**A0A0R0J9Y0 (Vesicle-fusing ATPase), Glycine max**

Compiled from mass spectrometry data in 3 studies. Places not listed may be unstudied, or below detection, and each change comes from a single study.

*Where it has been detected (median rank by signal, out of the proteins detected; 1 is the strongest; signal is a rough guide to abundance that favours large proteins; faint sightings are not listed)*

seed | #1600 of 3500 (1 study)
leaf | #1200 of 1800 (1 study)
alternative protein food | #2400 of 4300 (1 study)